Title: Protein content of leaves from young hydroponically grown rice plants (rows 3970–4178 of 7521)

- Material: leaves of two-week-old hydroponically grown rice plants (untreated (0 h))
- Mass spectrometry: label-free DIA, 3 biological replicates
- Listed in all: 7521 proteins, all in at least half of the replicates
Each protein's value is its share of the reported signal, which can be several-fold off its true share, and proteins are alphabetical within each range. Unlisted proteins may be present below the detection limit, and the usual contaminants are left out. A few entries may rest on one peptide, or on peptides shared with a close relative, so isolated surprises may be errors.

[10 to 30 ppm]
ARP7 (Actin-related protein 7) [A3ANB5]; BGLU5 (Beta-glucosidase 5) [Q5JK35]; BIO3-BIO1 (Bifunctional dethiobiotin synthetase/7,8-diamino-pelargonic acid aminotransferase, mitochondrial) [Q6ZKV8]; CAD3 (Probable cinnamyl alcohol dehydrogenase 3) [Q337Y2]; CAD6 (Probable cinnamyl alcohol dehydrogenase 6) [Q7XWU3]; CDKA-1 (Cyclin-dependent kinase A-1) [P29618]; CSLH1 (Cellulose synthase-like protein H1) [Q339N5]; GPA1 (Guanine nucleotide-binding protein alpha-1 subunit) [Q0DJ33]; GRF11 (Growth-regulating factor 11) [Q6AWX8]; HCT2 (Hydroxycinnamoyltransferase 2) [Q6K638]; HXK7 (Hexokinase-7) [Q1WM16]; IDI2 (Methylthioribose-1-phosphate isomerase) [Q0ITU1]; IRX14 (Probable beta-1,4-xylosyltransferase IRX14) [Q653F4]; KIN14L (Kinesin-like protein KIN-14L) [B9FS74]; LOC_Os03g26960 (Expressed protein) [Q10KF1]; LOC_Os03g30820 (Isomerase, putative) [Q10JF6]; LOC_Os11g26190 (Expressed protein) [A3AQU2]; MCM5 (DNA replication licensing factor MCM5) [Q6KAJ4]; MSRA5 (Peptide methionine sulfoxide reductase A5) [Q5VPG8]; MT3A (Metallothionein-like protein 3A) [A1YTM8]; MTP3 (Metal tolerance protein 3) [Q6Z7K5]; OJ1008_C03.13-1 (Os02g0146900 protein) [A0A0N7KEP2]; OJ1118_G09.114 (Blue copper-binding protein-like) [B9FV71]; OJ1123_C08.6 (Systemin receptor SR160) [B9FPL9]; OJ1226_A12.16 (Ethylene-inducible CTR1-like protein kinase) [A0A0P0WZF7].
OJ1568_D07.5-1 (Homeobox domain-containing protein) [A0A0P0WWY8]; OJ1793_E11.120 (Potyviral helper component protease-interacting protein) [A0A8J8Y143]; Os01g0144700 (Os01g0144700 protein) [B9ESU1]; Os01g0179300 (Os01g0179300 protein) [A0A0P0UYV5]; Os01g0214200 (Os01g0214200 protein) [Q7F6R1]; Os01g0258700 (Zinc finger CCCH domain-containing protein 6) [Q5NAW2]; Os01g0303800 (ER6 protein) [A0A8J8XI30]; Os01g0369700 (glutathione transferase) [A0A0P0V353]; Os01g0516200 (Os01g0516200 protein) [A0A0P0V3D4]; Os01g0589100 (Os01g0589100 protein) [A0A8J8YJW2]; Os01g0711400 (Glycine cleavage system P protein) [Q0JJW8]; Os01g0740650 (Os01g0740650 protein) [A0A0P0V7Z3]; Os01g0756600 (Os01g0756600 protein) [A0A0P0V8C5]; Os01g0776600 (Purple acid phosphatase) [A0A8J8XSL5]; Os01g0829800 (Malate dehydrogenase) [A0A8J8YRA3]; Os01g0847900 (PRA1 family protein) [A0A8J8YT84]; Os01g0878800 (4,5-DOPA dioxygenase extradiol) [A0A0P0VB23]; Os01g0897800 (Os01g0897800 protein) [A0A0P0VBI8]; Os01g0901500 (4-coumarate--CoA ligase) [A0A0P0VBX1]; Os01g0921200 (Mannosyl-oligosaccharide glucosidase) [A0A0P0VC79]; Os01g0925000 (Os01g0925000 protein) [A0A9K3Y867]; Os01g0946700 (Endo-1,3-beta-glucanase) [A0A0P0VCW5]; Os01g0949750 (glutathione transferase) [A3A1I9]; Os01g0954000 (Probable NADPH:quinone oxidoreductase 2) [Q941Y8]; Os01g0967900 (aspartyl aminopeptidase) [B9EWY1].
Os01g0974000 (ABC-type transport system-like) [A0A8J8XFR2]; Os02g0121000 (glutamate--tRNA ligase) [B9F261]; Os02g0148400 (Os02g0148400 protein) [A0A0P0VEZ6]; Os02g0158400 (Chain C, Structure Of The Plant Transcriptional Regulator Pbf-2) [B9F2V0]; Os02g0199300 (peptidylprolyl isomerase) [B9F3V7]; Os02g0228300 (CLAVATA1 receptor kinase) [A3A4S3]; Os02g0288200 (Neurofilament triplet M protein) [Q0E1Z2]; Os02g0437800 (Os02g0437800 protein) [A0A0P0VIH2]; Os02g0525900 (Acetyl-coenzyme A synthetase) [Q6H798]; Os02g0557600 (Ligatin (Hepatocellular carcinoma-associated antigen 56)) [Q0E0D4]; Os02g0623500 (Lysine--tRNA ligase) [A0A0N7KFQ1]; Os02g0727500 (CGI-144-like protein) [B7F786]; Os02g0756800 (Os02g0756800 protein) [A0A0P0VQ17]; Os02g0778400 (UMP-CMP kinase 4) [Q6K7H2]; Os02g0802400 (Os02g0802400 protein) [Q69II5]; Os03g0186950 (Os03g0186950 protein) [A0A8J8YLC9]; Os03g0187000 (Os03g0187000 protein) [A0A8J8XSZ3]; Os03g0219200 (Superoxide dismutase) [Q10PW4]; Os03g0263500 (Os03g0263500 protein) [A0A8J8YQE1]; Os03g0268900 (Os03g0268900 protein) [A0A8J8Y625]; Os03g0277500 (Os03g0277500 protein) [A0A8J8XQJ4]; Os03g0291500 (Asparagine synthetase [glutamine-hydrolyzing] 1) [Q10MX3]; Os03g0292800 (Os03g0292800 protein) [B9F7S6]; Os03g0306900 (Os03g0306900 protein) [A3AH69]; Os03g0651800/GER8 (Putative germin-like protein 3-2) [Q7XZY1].
Os03g0708600 (DEAD-box ATP-dependent RNA helicase 21) [Q53RK8]; Os03g0710900 (Protein CASP) [A0A0N7KHX3]; Os03g0713200 (Os03g0713200 protein) [A0A0N7KHX8]; Os03g40310 (Peptidyl-prolyl cis-trans isomerase) [A3AK71]; Os04g0149400 (Os04g0149400 protein) [A3AQN8]; Os04g0252200 (Probable cleavage and polyadenylation specificity factor subunit 1) [Q7XWP1]; Os04g0269600 (Amine oxidase) [A0A0P0W7X9]; Os04g0314100 (Os04g0314100 protein) [A0A0P0W973]; Os04g0391900 (Os04g0391900 protein) [B9FEX0]; Os04g0477900 (Os04g0477900 protein) [A0A0P0WBT0]; Os04g0504800 (Polyadenylate-binding protein) [Q0JBX5]; Os04g0530600 (Thioredoxin M2, chloroplastic) [Q7X8R5]; Os04g0566400 (Os04g0566400 protein) [A0A0P0WDK4]; Os04g0607000 (OSJNBa0035M09.17 protein) [A0A0P0WEI8]; Os04g0613200 (Os04g0613200 protein) [A0A0P0WF28]; Os04g0658600 (Os04g0658600 protein) [A0A5S6RCY2]; Os05g0162200 (Os05g0162200 protein) [A0A0P0WIK5]; Os05g0169400 (Os05g0169400 protein) [B9FHR6]; Os05g0188500 (Os05g0188500 protein) [A0A0P0WIT9]; Os05g0256500 (Os05g0256500 protein) [A0A0P0WK53]; Os05g0279400 (RING-type E3 ubiquitin transferase) [A0A0P0WK46]; Os05g0332600 (Os05g0332600 protein) [B9FGR1]; Os05g0345400 (Os05g0345400 protein) [A0A0P0WL22]; Os05g0474500 (Os05g0474500 protein) [A0A0P0WNH2]; Os05g0500400 (Os05g0500400 protein) [A0A0P0WP56].
Os05g0517200 (Trehalose 6-phosphate phosphatase) [A0A0P0WPQ7]; Os05g0539400 (Beta-galactosidase 8) [Q0DGD7]; Os05g0581800 (Os05g0581800 protein) [A0A0P0WR97]; Os05g0597100 (Os05g0597100 protein) [B9FLY4]; Os06g0103800 (Os06g0103800 protein) [A0A0P0WRU6]; Os06g0111400 (Extra-large G-protein) [A3B7N8]; Os06g0129900 (Os06g0129900 protein) [A3B812]; Os06g0136000 (Hypersensitive-induced reaction protein 4) [A0A0P0WSM9]; Os06g0240900 (Os06g0240900 protein) [C7J412]; Os06g0309200 (Os06g0309200 protein) [A0A0P0WVS5]; Os06g0678800 (Os06g0678800 protein) [A0A0P0X0B7]; Os06g0730800 (Os06g0730800 protein) [B9FR11]; Os07g0143700 (DEAD-box ATP-dependent RNA helicase 53) [Q0D8N0]; Os07g0181800 (Os07g0181800 protein) [A0A0P0X3C3]; Os07g0470700 (Os07g0470700 protein) [A0A0P0X5W5]; Os07g0523600 (Os07g0523600 protein) [B7EHD5]; Os07g0664200 (Os07g0664200 protein) [A0A0N7KP07]; Os08g0178700 (Diacylglycerol kinase) [A0A0P0XCH7]; Os08g0230200 (Os08g0230200 protein) [Q6ZCS1]; Os08g0254900 (Os08g0254900 protein) [A0A0P0XDS1]; Os08g0299000 (Os08g0299000 protein) [A0A8J8YB24]; Os08g0421900 (Os08g0421900 protein) [B9G0Y5]; Os08g0433100 (GDT1-like protein 5) [B9G125]; Os08g0433300 (Os08g0433300 protein) [A3BTF0]; Os08g0451000 (Conserved oligomeric Golgi complex subunit 3) [B9G175].
Os08g0500900 (phosphoribosylglycinamide formyltransferase 1) [A3BUJ7]; Os08g0513600 (Os08g0513600 protein) [Q6Z8M9]; Os08g0543900 (Os08g0543900 protein) [A0A0P0XJA4]; Os09g0424600 (Nucleotidase-like protein) [A0A0P0XNA2]; Os09g0472700 (Os09g0472700 protein) [A0A0P0XN12]; Os09g0518800 (Os09g0518800 protein) [A3C0Q0]; Os09g0548300 (Protein DETOXIFICATION) [A0A0P0XQP1]; Os10g0100500 (RING-type E3 ubiquitin transferase) [B9G587]; Os10g0160000 (Ubiquitin carboxyl-terminal hydrolase) [A0A8J8XCU4]; Os10g0334500 (Dirigent protein) [A0A0P0XT87]; Os10g0377400 (Os10g0377400 protein) [A0A8J8YDY2]; Os10g0389800 (Os10g0389800 protein) [A0A8J8XCZ3]; Os10g0470900 (Os10g0470900 protein) [A0A5S6RDD7]; Os10g0490800 (Os10g0490800 protein) [A0A8J8YML7]; Os10g0517400 (Aldo/keto reductase) [A3C6H8]; Os10g0564300 (60S ribosomal protein L27) [A3C7D8]; Os10g0565100 (Os10g0565100 protein) [A0A0P0XYC7]; Os11g0110100 (Os11g0110100 protein) [A0A8J8XQ93]; Os12g0502500 (Os12g0502500 protein) [Q0IN66]; Os12g0573200 (Os12g0573200 protein) [A3CIN8]; Os12g0583400 (Os12g0583400 protein) [B9GDZ5]; Os12g0609500 (Os12g0609500 protein) [A0A8J8XMH3]; Os12g0636200 (Os12g0636200 protein) [A0A8J8XEE2]; OsAHL2 (AT-hook motif nuclear-localized protein) [A1A6F0]; OSJNBa0023J03.6 (Glycosyltransferase) [A0A0P0W8M1].
OSJNBa0041P03.3 (Os10g0495000 protein) [A0A0P0XVQ9]; OSJNBa0042I09.11 (Os03g0838900 protein) [B9F7H7]; OSJNBa0049K09.17 (Glycosyltransferase) [A0A0P0XR36]; OSJNBa0073L04.5 (OSJNBa0073L04.5 protein) [A0A0P0W9V8]; OSJNBa0094F01.14 (tryptophan synthase) [Q0DMR3]; OSJNBb0011H13.15 (Serine carboxypeptidase I) [Q851E7]; OSJNBb0081K01.7 (Expressed protein) [A0A0P0W3V1]; OsJ_05815 (peptidylprolyl isomerase) [B9F3X4]; OsJ_06199 (Uncharacterized protein) [B9F4X7]; OsJ_07640 (CN hydrolase domain-containing protein) [B9F194]; OsJ_08768 (40S ribosomal protein S30) [B9F436]; OsJ_08775 (GAE domain-containing protein) [B9F439]; OsJ_10125 (Filament-like plant protein 4) [B9F6R7]; OsJ_10617 (NIF system FeS cluster assembly NifU C-terminal domain-containing protein) [B9F844]; OsJ_10871 (DUF1618 domain-containing protein) [A3AI05]; OsJ_11186 (beta-ketoacyl-[acyl-carrier-protein] synthase I) [B9F8X2]; OsJ_12866 (Cullin family profile domain-containing protein) [B9F6C9]; OsJ_14816 (Uncharacterized protein) [B9FF68]; OsJ_15179 (Amine oxidase) [A3AUU3]; OsJ_16714 (Uncharacterized protein) [B9FDQ2]; OsJ_18198 (UspA domain-containing protein) [B9FH86]; OsJ_18363 (Uncharacterized protein) [B9FPB7]; OsJ_19048 (Transcription elongation factor spt6) [B9FKX6]; OsJ_20460 (25.3 kDa vesicle transport protein) [B9FRZ8]; OsJ_21230 (eIF-2B GDP-GTP exchange factor subunit gamma) [B9FT36].
OsJ_23484 (S1 motif domain-containing protein) [B9FW29]; OsJ_24809 (Protein TIME FOR COFFEE) [A3BLC4]; OsJ_26103 (Uncharacterized protein) [B9FZ58]; OsJ_26549 (glucose-6-phosphate 1-epimerase) [B9FZS9]; OsJ_26705 (WRKY domain-containing protein) [B9G012]; OsJ_27475 (Omega-6 fatty acid desaturase, chloroplast) [B9G154]; OsJ_27973 (RanBP2-type domain-containing protein) [A3BUY2]; OsJ_28259 (peptidylprolyl isomerase) [A3BVP7]; OsJ_28650 (Protein kinase domain-containing protein) [B9G2I7]; OsJ_29394 (PDZ domain-containing protein) [B9G3M3]; OsJ_31562 (non-specific serine/threonine protein kinase) [B9G5T1]; OsJ_31709 (CCHC-type domain-containing protein) [B9G602]; OsJ_32568 (J domain-containing protein) [B9G758]; OsJ_32809 (CID domain-containing protein) [A0A8J8Y0S1]; OsJ_33001 (signal-recognition-particle GTPase) [B9G9F9]; OsJ_36479 (CTP synthase) [A0A8J8Y0I0]; OsJ_36738 (Uncharacterized protein) [A0A8J8XL97]; OSK3/OSK4 (Serine/threonine protein kinase OSK3) [Q852Q0]; P0007F06.13 (1,3-beta-glucan synthase) [Q8W0J2]; P0424A08.5 (Uncharacterized protein P0424A08.5) [Q5NBN2]; P0453E03.109 (Os07g0661700 protein) [A3BN37]; P0455H11.118-1 (Pectin acetylesterase) [B9FUF1]; P0504D03.30-1 (Trafficking protein particle complex subunit) [A0A0P0V389]; P0699H05.3-1 (Os01g0794800 protein) [A0A0P0V998]; P0700D12.110 (C2H2 zinc-finger protein) [B9G1S9].
P0710F09.134 (Starch synthase, chloroplastic/amyloplastic) [A0A0N7KNB2]; PHYB (Phytochrome B) [Q10MG9]; PRMT1 (Protein arginine N-methyltransferase 1) [Q0J2C6]; RAB21 (Water stress-inducible protein Rab21) [Q2R4Z4]; RBOHB (Respiratory burst oxidase homolog protein B) [Q5ZAJ0]; RFC2 (Replication factor C subunit 2) [Q9FXM3]; SCAMP4 (Secretory carrier-associated membrane protein 4) [Q75IC7]; STT3A (Dolichyl-diphosphooligosaccharide--protein glycosyltransferase subunit STT3A) [Q6F2Z1]; TIM13 (Mitochondrial import inner membrane translocase subunit Tim13) [Q9XGY5].